**Protein content of adult male mouse cerebral cortex before and after experimental ischemic stroke (1 to 341 of 2393)**

Cerebral cortex was taken from adult male albino C57BL/6 mice that were either unoperated or had undergone a 30-minute middle cerebral artery occlusion by the Koizumi method, which models ischemia followed by chronic hypoperfusion. Animals were perfused through the heart before the brain was removed and the cortex dissected. Stroked animals were collected 1 day or 35 days after the occlusion, and tissue from all three groups is combined here to describe what the cortex contains overall.

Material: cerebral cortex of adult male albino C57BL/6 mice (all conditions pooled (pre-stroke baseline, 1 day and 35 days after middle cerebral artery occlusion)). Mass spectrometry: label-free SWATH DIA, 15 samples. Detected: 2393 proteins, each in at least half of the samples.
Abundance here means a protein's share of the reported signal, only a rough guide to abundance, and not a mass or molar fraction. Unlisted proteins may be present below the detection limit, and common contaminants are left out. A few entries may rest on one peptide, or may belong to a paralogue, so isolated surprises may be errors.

Atp5f1b (ATP synthase F(1) complex catalytic subunit beta, mitochondrial): 21000 ppm; Gapdh (Glyceraldehyde-3-phosphate dehydrogenase): 19000 ppm; Actg1 (Actin, cytoplasmic 2): 16000 ppm; Pkm (Pyruvate kinase PKM): 12000 ppm; Atp5f1a (ATP synthase F(1) complex subunit alpha, mitochondrial): 12000 ppm; Got2 (Aspartate aminotransferase, mitochondrial): 12000 ppm; Ywhaz (14-3-3 protein zeta/delta): 12000 ppm; Cltc (Clathrin heavy chain 1): 11000 ppm; Hspa8 (Heat shock cognate 71 kDa protein): 11000 ppm; Atp1b1 (Sodium/potassium-transporting ATPase subunit beta-1): 11000 ppm; Mdh1 (Malate dehydrogenase, cytoplasmic): 9100 ppm; Eno2 (Gamma-enolase): 8500 ppm; Aldoa (Fructose-bisphosphate aldolase A): 8500 ppm; Dpysl2 (Dihydropyrimidinase-related protein 2): 7900 ppm; Stxbp1 (Syntaxin-binding protein 1): 7800 ppm; Nsf (Vesicle-fusing ATPase): 7500 ppm; Aco2 (Aconitate hydratase, mitochondrial): 7000 ppm.
Ckb (Creatine kinase B-type): 6900 ppm; Eno1 (Alpha-enolase): 6800 ppm; Gnao1 (Guanine nucleotide-binding protein G(o) subunit alpha): 6500 ppm; Tpi1 (Triosephosphate isomerase): 6000 ppm; Cs (Citrate synthase, mitochondrial): 6000 ppm; Ppia (Peptidyl-prolyl cis-trans isomerase A): 5900 ppm; Camk2a (Calcium/calmodulin-dependent protein kinase type II subunit alpha): 5900 ppm; Syn1 (Synapsin-1): 5800 ppm; Atp1a1 (Sodium/potassium-transporting ATPase subunit alpha-1): 5600 ppm; Got1 (Aspartate aminotransferase, cytoplasmic): 5600 ppm; Vdac1 (Non-selective voltage-gated ion channel VDAC1): 5500 ppm; Aldoc (Fructose-bisphosphate aldolase C): 5500 ppm; Atp6v1a (V-type proton ATPase catalytic subunit A): 5300 ppm; Ywhag (14-3-3 protein gamma): 5000 ppm; Mdh2 (Malate dehydrogenase, mitochondrial): 4900 ppm; Glud1 (Glutamate dehydrogenase 1, mitochondrial): 4800 ppm; Dnm1 (Dynamin-1): 4600 ppm.
Slc1a2 (Excitatory amino acid transporter 2): 4500 ppm; Tuba4a (Tubulin alpha-4A chain): 4400 ppm; Glul (Glutamine synthetase): 4300 ppm; Gpi (Glucose-6-phosphate isomerase): 4200 ppm; H4c1 (Histone H4): 4100 ppm; Snap25 (Synaptosomal-associated protein 25): 4100 ppm; Hk1 (Hexokinase-1): 3800 ppm; Ldhb (L-lactate dehydrogenase B chain): 3800 ppm; Atp1a3 (Sodium/potassium-transporting ATPase subunit alpha-3): 3700 ppm; Slc25a5 (ADP/ATP translocase 2): 3700 ppm; Tubb4a (Tubulin beta-4A chain): 3600 ppm; Gdi1 (Rab GDP dissociation inhibitor alpha): 3600 ppm; Atp5po (ATP synthase peripheral stalk subunit OSCP, mitochondrial): 3600 ppm; Syn2 (Synapsin-2): 3600 ppm; Ina (Alpha-internexin): 3600 ppm; Pgk1 (Phosphoglycerate kinase 1): 3400 ppm; Thy1 (Thy-1 membrane glycoprotein): 3400 ppm.
Slc25a12 (Electrogenic aspartate/glutamate antiporter SLC25A12, mitochondrial): 3400 ppm; Atp6v1b2 (V-type proton ATPase subunit B, brain isoform): 3300 ppm; Cox4i1 (Cytochrome c oxidase subunit 4 isoform 1, mitochondrial): 3300 ppm; Plp1 (Myelin proteolipid protein): 3300 ppm; Slc25a4 (ADP/ATP translocase 1): 3300 ppm; Ap2m1 (AP-2 complex subunit mu): 3200 ppm; Mtco2 (Cytochrome c oxidase subunit 2): 3100 ppm; Mbp (Myelin basic protein): 3100 ppm; Atp5pb (ATP synthase peripheral stalk subunit b, mitochondrial): 3000 ppm; Atp6v1e1 (V-type proton ATPase subunit E 1): 3000 ppm; Ppp2r1a (Serine/threonine-protein phosphatase 2A 65 kDa regulatory subunit A alpha isoform): 3000 ppm; Vdac2 (Non-selective voltage-gated ion channel VDAC2): 3000 ppm; Ywhaq (14-3-3 protein theta): 2900 ppm; Idh3a (Isocitrate dehydrogenase [NAD] subunit alpha, mitochondrial): 2900 ppm; Slc1a3 (Excitatory amino acid transporter 1): 2900 ppm; Ckmt1 (Creatine kinase U-type, mitochondrial): 2900 ppm; Prdx6 (Peroxiredoxin-6): 2800 ppm.
Nefl (Neurofilament light polypeptide): 2800 ppm; Cnp (2',3'-cyclic-nucleotide 3'-phosphodiesterase): 2800 ppm; Uchl1 (Ubiquitin carboxyl-terminal hydrolase isozyme L1): 2800 ppm; Ywhae (14-3-3 protein epsilon): 2700 ppm; Syt1 (Synaptotagmin-1): 2700 ppm; Uqcrc1 (Cytochrome b-c1 complex subunit 1, mitochondrial): 2700 ppm; Atp6v0a1 (V-type proton ATPase 116 kDa subunit a 1): 2700 ppm; Hsp90aa1 (Heat shock protein HSP 90-alpha): 2600 ppm; Ywhah (14-3-3 protein eta): 2600 ppm; Ncam1 (Neural cell adhesion molecule 1): 2500 ppm; Pebp1 (Phosphatidylethanolamine-binding protein 1): 2500 ppm; Ndufs1 (NADH-ubiquinone oxidoreductase 75 kDa subunit, mitochondrial): 2500 ppm; Septin7 (Septin-7): 2500 ppm; Slc25a11 (Mitochondrial 2-oxoglutarate/malate carrier protein): 2500 ppm; Slc25a3 (Solute carrier family 25 member 3): 2500 ppm; Abat (4-aminobutyrate aminotransferase, mitochondrial): 2500 ppm; Rps27a (Ubiquitin-ribosomal protein eS31 fusion protein): 2400 ppm.
Dpysl3 (Dihydropyrimidinase-related protein 3): 2400 ppm; Nefm (Neurofilament medium polypeptide): 2400 ppm; Pgam1 (Phosphoglycerate mutase 1): 2400 ppm; Prdx5 (Peroxiredoxin-5, mitochondrial): 2300 ppm; Sucla2 (Succinate--CoA ligase [ADP-forming] subunit beta, mitochondrial): 2200 ppm; Pdhb (Pyruvate dehydrogenase E1 component subunit beta, mitochondrial): 2200 ppm; Hspd1 (60 kDa heat shock protein, mitochondrial): 2200 ppm; Map6 (Microtubule-associated protein 6): 2100 ppm; Atp1a2 (Sodium/potassium-transporting ATPase subunit alpha-2): 2100 ppm; Ppp3ca (Protein phosphatase 3 catalytic subunit alpha): 2100 ppm; Lsamp (Limbic system-associated membrane protein): 2100 ppm; Amph (Amphiphysin): 2100 ppm; Dld (Dihydrolipoyl dehydrogenase, mitochondrial): 2100 ppm; Stx1b (Syntaxin-1B): 2100 ppm; Uba1 (Ubiquitin-like modifier-activating enzyme 1): 2100 ppm; Fh (Fumarate hydratase, mitochondrial): 2100 ppm; Pdha1 (Pyruvate dehydrogenase E1 component subunit alpha, somatic form, mitochondrial): 2000 ppm.
H3-5 (Histone H3.3C): 2000 ppm; Cntn1 (Contactin-1): 2000 ppm; Atp5f1c (ATP synthase F(1) complex subunit gamma, mitochondrial): 2000 ppm; Sptbn1 (Spectrin beta chain, non-erythrocytic 1): 2000 ppm; Ap2b1 (AP-2 complex subunit beta): 1900 ppm; Prdx2 (Peroxiredoxin-2): 1900 ppm; Sv2a (Synaptic vesicle glycoprotein 2A): 1900 ppm; Gstm1 (Glutathione S-transferase Mu 1): 1900 ppm; Uqcrc2 (Cytochrome b-c1 complex subunit 2, mitochondrial): 1900 ppm; Atp2a2 (Sarcoplasmic/endoplasmic reticulum calcium ATPase 2): 1900 ppm; Tnr (Tenascin-R): 1900 ppm; Oxct1 (Succinyl-CoA:3-ketoacid coenzyme A transferase 1, mitochondrial): 1800 ppm; Gfap (Glial fibrillary acidic protein): 1800 ppm; Atp6v0d1 (V-type proton ATPase subunit d 1): 1800 ppm; Ywhab (14-3-3 protein beta/alpha): 1800 ppm; Ap2a1 (AP-2 complex subunit alpha-1): 1800 ppm; Syp (Synaptophysin): 1800 ppm.
Septin5 (Septin-5): 1800 ppm; Phb2 (Prohibitin-2): 1800 ppm; Tubb1 (Tubulin beta-1 chain): 1800 ppm; Nptn (Neuroplastin): 1800 ppm; Hnrnpk (Heterogeneous nuclear ribonucleoprotein K): 1800 ppm; Pacsin1 (Protein kinase C and casein kinase substrate in neurons protein 1): 1800 ppm; Pdia3 (Protein disulfide-isomerase A3): 1700 ppm; Hnrnpa2b1 (Heterogeneous nuclear ribonucleoproteins A2/B1): 1700 ppm; Gda (Guanine deaminase): 1700 ppm; Hspa9 (Stress-70 protein, mitochondrial): 1700 ppm; Dlat (Dihydrolipoyllysine-residue acetyltransferase component of pyruvate dehydrogenase complex, mitochondrial): 1700 ppm; Atp6v1h (V-type proton ATPase subunit H): 1700 ppm; Arf3 (ADP-ribosylation factor 3): 1600 ppm; Slc3a2 (Amino acid transporter heavy chain SLC3A2): 1600 ppm; Camk2b (Calcium/calmodulin-dependent protein kinase type II subunit beta): 1600 ppm; Ndufa9 (NADH dehydrogenase [ubiquinone] 1 alpha subcomplex subunit 9, mitochondrial): 1600 ppm; Ndufv1 (NADH dehydrogenase [ubiquinone] flavoprotein 1, mitochondrial): 1600 ppm.
Pfkm (ATP-dependent 6-phosphofructokinase, muscle type): 1600 ppm; Snap91 (Clathrin coat assembly protein AP180): 1600 ppm; Rtn1 (Reticulon-1): 1600 ppm; Ndrg2 (Protein NDRG2): 1600 ppm; Cfl1 (Cofilin-1): 1600 ppm; Acat1 (Acetyl-CoA acetyltransferase, mitochondrial): 1600 ppm; Vcp (Transitional endoplasmic reticulum ATPase): 1500 ppm; Ndufa10 (NADH dehydrogenase [ubiquinone] 1 alpha subcomplex subunit 10, mitochondrial): 1500 ppm; Tuba1a (Tubulin alpha-1A chain): 1500 ppm; Atp2b1 (Plasma membrane calcium-transporting ATPase 1): 1500 ppm; Sh3gl2 (Endophilin-A1): 1500 ppm; Hsp90ab1 (Heat shock protein HSP 90-beta): 1500 ppm; Tufm (Elongation factor Tu, mitochondrial): 1400 ppm; Napb (Beta-soluble NSF attachment protein): 1400 ppm; Ca2 (Carbonic anhydrase 2): 1400 ppm; Gpd2 (Glycerol-3-phosphate dehydrogenase, mitochondrial): 1400 ppm; Immt (MICOS complex subunit Mic60): 1400 ppm.
Fscn1 (Fascin): 1400 ppm; Crmp1 (Dihydropyrimidinase-related protein 1): 1400 ppm; Atp6v1c1 (V-type proton ATPase subunit C 1): 1400 ppm; Cand1 (Cullin-associated NEDD8-dissociated protein 1): 1400 ppm; Synj1 (Synaptojanin-1): 1400 ppm; Slc12a5 (Solute carrier family 12 member 5): 1400 ppm; Eef2 (Elongation factor 2): 1400 ppm; Tkt (Transketolase): 1400 ppm; Dnm1l (Dynamin-1-like protein): 1400 ppm; Gsdme (Gasdermin-E): 1300 ppm; Eef1a1 (Elongation factor 1-alpha 1): 1300 ppm; Igsf8 (Immunoglobulin superfamily member 8): 1300 ppm; Cyc1 (Cytochrome c1, heme protein, mitochondrial): 1300 ppm; Sirt2 (NAD-dependent protein deacetylase sirtuin-2): 1300 ppm; Hspa12a (Heat shock 70 kDa protein 12A): 1300 ppm; Ndufs3 (NADH dehydrogenase [ubiquinone] iron-sulfur protein 3, mitochondrial): 1300 ppm; Camk2d (Calcium/calmodulin-dependent protein kinase type II subunit delta): 1300 ppm.
Ncdn (Neurochondrin): 1300 ppm; Tppp (Tubulin polymerization-promoting protein): 1200 ppm; Cct3 (T-complex protein 1 subunit gamma): 1200 ppm; Gstp1 (Glutathione S-transferase P 1): 1200 ppm; Gpm6a (Neuronal membrane glycoprotein M6-a): 1200 ppm; Rab7a (Ras-related protein Rab-7a): 1200 ppm; Ldha (L-lactate dehydrogenase A chain): 1200 ppm; Sv2b (Synaptic vesicle glycoprotein 2B): 1200 ppm; Sod2 (Superoxide dismutase [Mn], mitochondrial): 1200 ppm; Efhd2 (EF-hand domain-containing protein D2): 1200 ppm; Atp2b2 (Plasma membrane calcium-transporting ATPase 2): 1200 ppm; Cycs (Cytochrome c, somatic): 1200 ppm; Gstm5 (Glutathione S-transferase Mu 5): 1200 ppm; Mapt (Microtubule-associated protein tau): 1200 ppm; Syngr1 (Synaptogyrin-1): 1200 ppm; Sdhb (Succinate dehydrogenase [ubiquinone] iron-sulfur subunit, mitochondrial): 1200 ppm; Vdac3 (Non-selective voltage-gated ion channel VDAC3): 1200 ppm.
Plcb1 (1-phosphatidylinositol 4,5-bisphosphate phosphodiesterase beta-1): 1200 ppm; Arhgdia (Rho GDP-dissociation inhibitor 1): 1200 ppm; Camkv (CaM kinase-like vesicle-associated protein): 1200 ppm; Actr2 (Actin-related protein 2): 1100 ppm; Sptan1 (Spectrin alpha chain, non-erythrocytic 1): 1100 ppm; Usp5 (Ubiquitin carboxyl-terminal hydrolase 5): 1100 ppm; Camk2g (Calcium/calmodulin-dependent protein kinase type II subunit gamma): 1100 ppm; Ap2a2 (AP-2 complex subunit alpha-2): 1100 ppm; Aldh5a1 (Succinate-semialdehyde dehydrogenase, mitochondrial): 1100 ppm; Atp2b4 (Plasma membrane calcium-transporting ATPase 4): 1100 ppm; Septin3 (Neuronal-specific septin-3): 1100 ppm; Gls (Glutaminase kidney isoform, mitochondrial): 1100 ppm; Cyrib (CYFIP-related Rac1 interactor B): 1100 ppm; Stx1a (Syntaxin-1A): 1100 ppm; Vsnl1 (Visinin-like protein 1): 1100 ppm; Negr1 (Neuronal growth regulator 1): 1100 ppm; Napg (Gamma-soluble NSF attachment protein): 1100 ppm.
Coro1a (Coronin-1A): 1100 ppm; Eef1a2 (Elongation factor 1-alpha 2): 1100 ppm; Cct8 (T-complex protein 1 subunit theta): 1100 ppm; Crym (Ketimine reductase mu-crystallin): 1100 ppm; Gria2 (Glutamate receptor 2): 1100 ppm; Vamp2 (Vesicle-associated membrane protein 2): 1100 ppm; Acot7 (Cytosolic acyl coenzyme A thioester hydrolase): 1100 ppm; Rap1gds1 (Rap1 GTPase-GDP dissociation stimulator 1): 1000 ppm; Slc17a7 (Vesicular glutamate transporter 1): 1000 ppm; Pfn1 (Profilin-1): 1000 ppm; Dpysl4 (Dihydropyrimidinase-related protein 4): 1000 ppm; Add1 (Alpha-adducin): 1000 ppm; Idh3g (Isocitrate dehydrogenase [NAD] subunit gamma 1, mitochondrial): 1000 ppm; Hspa5 (Endoplasmic reticulum chaperone BiP): 1000 ppm; Prdx1 (Peroxiredoxin-1): 1000 ppm; Map1a (Microtubule-associated protein 1A): 1000 ppm; Pura (Transcriptional activator protein Pur-alpha): 1000 ppm.
Gdi2 (Rab GDP dissociation inhibitor beta): 1000 ppm; Tomm70 (Mitochondrial import receptor subunit TOM70): 1000 ppm; Phf24 (PHD finger protein 24): 990 ppm; Ogdh (2-oxoglutarate dehydrogenase complex component E1): 980 ppm; Tubb3 (Tubulin beta-3 chain): 970 ppm; Map2 (Microtubule-associated protein 2): 970 ppm; Slc6a11 (Sodium- and chloride-dependent GABA transporter 3): 970 ppm; Hspa4 (Heat shock 70 kDa protein 4): 960 ppm; Stip1 (Stress-induced-phosphoprotein 1): 960 ppm; Arpc4 (Actin-related protein 2/3 complex subunit 4): 950 ppm; Ak1 (Adenylate kinase isoenzyme 1): 950 ppm; Hsp90b1 (Endoplasmin): 950 ppm; Rab3a (Ras-related protein Rab-3A): 950 ppm; Otub1 (Ubiquitin thioesterase OTUB1): 940 ppm; Rpsa (Small ribosomal subunit protein uS2): 940 ppm; Mtch2 (Mitochondrial carrier homolog 2): 940 ppm; Rab11b (Ras-related protein Rab-11B): 940 ppm.
Calm3 (Calmodulin-3): 930 ppm; Prdx3 (Thioredoxin-dependent peroxide reductase, mitochondrial): 930 ppm; Cadm2 (Cell adhesion molecule 2): 930 ppm; Slc8a2 (Sodium/calcium exchanger 2): 930 ppm; Npepps (Puromycin-sensitive aminopeptidase): 930 ppm; Gnai1 (Guanine nucleotide-binding protein G(i) subunit alpha-1): 930 ppm; Pfkp (ATP-dependent 6-phosphofructokinase, platelet type): 920 ppm; Calr (Calreticulin): 910 ppm; Gnaz (Guanine nucleotide-binding protein G(z) subunit alpha): 910 ppm; Dlst (Dihydrolipoyllysine-residue succinyltransferase component of 2-oxoglutarate dehydrogenase complex, mitochondrial): 900 ppm; Ube2n (Ubiquitin-conjugating enzyme E2 N): 900 ppm; Dctn2 (Dynactin subunit 2): 900 ppm; Bin1 (Myc box-dependent-interacting protein 1): 900 ppm; Pygb (Glycogen phosphorylase, brain form): 890 ppm; Mapk1 (Mitogen-activated protein kinase 1): 890 ppm; Pgm1 (Phosphoglucomutase-1): 880 ppm; Park7 (Parkinson disease protein 7 homolog): 880 ppm.
Aldh2 (Aldehyde dehydrogenase, mitochondrial): 870 ppm; Slc25a22 (Mitochondrial glutamate carrier 1): 870 ppm; Napa (Alpha-soluble NSF attachment protein): 870 ppm; Pdxk (Pyridoxal kinase): 870 ppm; Cox6c (Cytochrome c oxidase subunit 6C): 870 ppm; Gap43 (Neuromodulin): 860 ppm; Nfasc (Neurofascin): 860 ppm; Atp5pd (ATP synthase peripheral stalk subunit d, mitochondrial): 860 ppm; Psat1 (Phosphoserine aminotransferase): 860 ppm; Oxr1 (Oxidation resistance protein 1): 850 ppm; Map1b (Microtubule-associated protein 1B): 850 ppm; Aak1 (AP2-associated protein kinase 1): 850 ppm; Wdr1 (WD repeat-containing protein 1): 850 ppm; Ppp2cb (Serine/threonine-protein phosphatase 2A catalytic subunit beta isoform): 840 ppm; Phb1 (Prohibitin 1): 840 ppm; Opa1 (Dynamin-like GTPase OPA1, mitochondrial): 830 ppm; Syngap1 (Ras/Rap GTPase-activating protein SynGAP): 830 ppm.
Ndufs2 (NADH dehydrogenase [ubiquinone] iron-sulfur protein 2, mitochondrial): 830 ppm; Ntm (Neurotrimin): 820 ppm; Rps3 (Small ribosomal subunit protein uS3): 820 ppm; Nckap1 (Nck-associated protein 1): 820 ppm; Baiap2 (BAR/IMD domain-containing adapter protein 2): 820 ppm; Dlg4 (Disks large homolog 4): 820 ppm; Vim (Vimentin): 820 ppm; Phgdh (D-3-phosphoglycerate dehydrogenase): 800 ppm; Cox5b (Cytochrome c oxidase subunit 5B, mitochondrial): 790 ppm; Prkar2b (cAMP-dependent protein kinase type II-beta regulatory subunit): 790 ppm; Pfn2 (Profilin-2): 790 ppm; Nrcam (Neuronal cell adhesion molecule): 790 ppm; Suclg1 (Succinate--CoA ligase [ADP/GDP-forming] subunit alpha, mitochondrial): 790 ppm; Capzb (F-actin-capping protein subunit beta): 790 ppm; Rab3b (Ras-related protein Rab-3B): 780 ppm; Actr3 (Actin-related protein 3): 770 ppm; Rab14 (Ras-related protein Rab-14): 770 ppm.
Sdha (Succinate dehydrogenase [ubiquinone] flavoprotein subunit, mitochondrial): 770 ppm; Septin11 (Septin-11): 770 ppm; Vps53 (Vacuolar protein sorting-associated protein 53 homolog): 760 ppm; Dbn1 (Drebrin): 760 ppm; Prkcg (Protein kinase C gamma type): 750 ppm; Atp6v1d (V-type proton ATPase subunit D): 750 ppm; Auh (Methylglutaconyl-CoA hydratase, mitochondrial): 740 ppm; Ndufa13 (NADH dehydrogenase [ubiquinone] 1 alpha subcomplex subunit 13): 740 ppm; Hnrnpa3 (Heterogeneous nuclear ribonucleoprotein A3): 740 ppm; Gnb1 (Guanine nucleotide-binding protein G(I)/G(S)/G(T) subunit beta-1): 740 ppm; Dpysl5 (Dihydropyrimidinase-related protein 5): 740 ppm; Add2 (Beta-adducin): 730 ppm; Asrgl1 (Isoaspartyl peptidase/L-asparaginase): 720 ppm; Pgm2l1 (Glucose 1,6-bisphosphate synthase): 720 ppm; Cacna2d1 (Voltage-dependent calcium channel subunit alpha-2/delta-1): 720 ppm; Ndufb10 (NADH dehydrogenase [ubiquinone] 1 beta subcomplex subunit 10): 710 ppm; Prkcb (Protein kinase C beta type): 710 ppm.
Uqcrq (Cytochrome b-c1 complex subunit 8): 710 ppm; Aldh1l1 (Cytosolic 10-formyltetrahydrofolate dehydrogenase): 710 ppm; Anks1b (Ankyrin repeat and sterile alpha motif domain-containing protein 1B): 700 ppm; Hspa4l (Heat shock 70 kDa protein 4L): 700 ppm; Atp1b2 (Sodium/potassium-transporting ATPase subunit beta-2): 690 ppm; Fabp3 (Fatty acid-binding protein, heart): 690 ppm; Vps35 (Vacuolar protein sorting-associated protein 35): 690 ppm; Sod1 (Superoxide dismutase [Cu-Zn]): 690 ppm; Ank2 (Ankyrin-2): 680 ppm; Sirpa (Tyrosine-protein phosphatase non-receptor type substrate 1): 680 ppm; Actn1 (Alpha-actinin-1): 680 ppm; Nme1 (Nucleoside diphosphate kinase A): 680 ppm; Impa1 (Inositol monophosphatase 1): 670 ppm; Arpc2 (Actin-related protein 2/3 complex subunit 2): 670 ppm; Acly (ATP-citrate synthase): 670 ppm; Mog (Myelin-oligodendrocyte glycoprotein): 670 ppm; Atp5f1d (ATP synthase F(1) complex subunit delta, mitochondrial): 670 ppm.
Mif (Macrophage migration inhibitory factor): 670 ppm; Mag (Myelin-associated glycoprotein): 660 ppm; Dclk1 (Serine/threonine-protein kinase DCLK1): 660 ppm; Ppa1 (Inorganic pyrophosphatase): 660 ppm; Cct2 (T-complex protein 1 subunit beta): 650 ppm; Gnl1 (Guanine nucleotide-binding protein-like 1): 650 ppm; Ap1b1 (AP-1 complex subunit beta-1): 640 ppm; Bcan (Brevican core protein): 640 ppm; Pc (Pyruvate carboxylase, mitochondrial): 640 ppm; Ndufv2 (NADH dehydrogenase [ubiquinone] flavoprotein 2, mitochondrial): 640 ppm; Epb41l3 (Band 4.1-like protein 3): 630 ppm; Hadhb (Trifunctional enzyme subunit beta, mitochondrial): 630 ppm; Snca (Alpha-synuclein): 630 ppm; Aldh7a1 (Alpha-aminoadipic semialdehyde dehydrogenase): 630 ppm; Cadps (Calcium-dependent secretion activator 1): 620 ppm; Cap1 (Adenylyl cyclase-associated protein 1): 620 ppm; Aldh6a1 (Methylmalonate-semialdehyde/malonate-semialdehyde dehydrogenase [acylating], mitochondrial): 620 ppm.
Hnrnpu (Heterogeneous nuclear ribonucleoprotein U): 620 ppm.

The most abundant proteins are mitochondrial ATP synthase subunits, glycolytic enzymes such as GAPDH, pyruvate kinase and enolases, and the neuronal synaptic machinery, including synapsins, Munc18-1 (Stxbp1), NSF, SNAP-25 and CaMKII alpha. Astrocyte proteins such as the glutamate transporter EAAT2 (Slc1a2) and glutamine synthetase also rank high, as expected for cortex, where they recycle synaptic glutamate. Haemoglobin is present only at a low level, consistent with blood having been flushed out before dissection.